== Canis lupus Neuropilin (NRP1) ==

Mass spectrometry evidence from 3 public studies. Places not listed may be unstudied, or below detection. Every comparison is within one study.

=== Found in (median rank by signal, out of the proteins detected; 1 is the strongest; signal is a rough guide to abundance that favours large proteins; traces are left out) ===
- endothelial colony-forming cells — #2300 of 7200 (1 study)

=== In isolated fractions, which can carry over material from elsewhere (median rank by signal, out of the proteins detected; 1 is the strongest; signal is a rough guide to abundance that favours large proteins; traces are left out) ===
- dog uterine stromal cells, extracellular vesicles — #650 of 2200 (1 study)

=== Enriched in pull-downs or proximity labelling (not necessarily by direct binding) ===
- anti-GFP pull-downs from MDCK-C7 cells expressing tagged human claudins or GFP | claudin 10b pull-down vs GFP alone | quantified only in Claudin 10b (n=4)